**Inactive serine/threonine-protein kinase TEX14 (Tex14), Mus musculus**

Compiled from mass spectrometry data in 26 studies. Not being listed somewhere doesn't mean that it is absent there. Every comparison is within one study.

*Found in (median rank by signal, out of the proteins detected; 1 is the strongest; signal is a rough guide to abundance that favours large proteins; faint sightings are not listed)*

spermatocytes	no. 840 of 7000 (1 study)
spermatogonia	no. 1600 of 5900 (2 studies, 1400 to 1800)
round spermatids	no. 1600 of 6100 (2 studies, 1200 to 2000)
testis	no. 2200 of 6600 (6 studies, 1100 to 4800)
MH22a cells	no. 2300 of 6300 (1 study)
embryonic stem cells	no. 2600 of 5000 (7 studies, 1900 to 4200)
lung	no. 4000 of 9700 (1 study)

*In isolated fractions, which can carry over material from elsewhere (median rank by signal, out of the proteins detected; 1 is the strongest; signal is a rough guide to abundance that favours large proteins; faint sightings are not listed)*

leptotene/zygotene spermatocytes, chromatin	no. 300 of 1700 (1 study)
pachytene/diplotene/diakinesis spermatocytes, chromatin	no. 440 of 2000 (1 study)

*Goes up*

D-alpha-hydroxybutyrate vs control [activated CD8+ T cells isolated from spleen and lymph nodes of mice]: quantified only in DAHB (n=3)
tirapazamine-resistant subline (kept in 5 µM tirapazamine) vs parental line [mouse MH22a hepatoma cells]: 1.3-fold (n=3)

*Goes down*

48 h vs 0 h [mouse embryonic stem cell-derived gastruloids]: quantified only in 0 h (n=3)
72 h vs 0 h [mouse embryonic stem cell-derived gastruloids]: quantified only in 0 h (n=3)
96 h vs 0 h [mouse embryonic stem cell-derived gastruloids]: quantified only in 0 h (n=3)
120 h vs 0 h [mouse embryonic stem cell-derived gastruloids]: quantified only in 0 h (n=3)
postnatal day 15 vs day 10 [oocytes isolated from mouse ovaries]: 2.5-fold (n=6)
postnatal day 21 vs day 15 [oocytes isolated from mouse ovaries]: 77-fold (n=6)
NHWD870 (4 mg/kg, 3 weeks) vs untreated [testis of six-week-old male C57 mice]: 1.4-fold (n=3)

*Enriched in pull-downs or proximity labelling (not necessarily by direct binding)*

FLAG-Eif4a2 PTC pull-down vs empty FLAG vector [anti-FLAG pull-downs from Eif4a2-knockout mouse embryonic stem cells]: quantified only in Eif4a2 PTC (n=3)

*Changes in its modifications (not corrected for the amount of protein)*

S1357 phosphorylation (UID120990): 0.1 Gy X-rays vs unirradiated, 0.5 h after irradiation [mouse IB10 embryonic stem cells]: 1.5-fold lower (n=6)
S1357 and/or S1358 phosphorylation (Q7M6U3): 72 h of epiblast-like cell induction vs untreated [mouse embryonic stem cells (E14TG2a) differentiated towards epiblast-like cells]: 2.5-fold lower (n=4)
S1446 phosphorylation (Q7M6U3): 72 h of epiblast-like cell induction vs untreated [mouse embryonic stem cells (E14TG2a) differentiated towards epiblast-like cells]: 3-fold lower (n=4)
S1449 phosphorylation (Q7M6U3): 72 h of epiblast-like cell induction vs untreated [mouse embryonic stem cells (E14TG2a) differentiated towards epiblast-like cells]: 3.7-fold lower (n=4)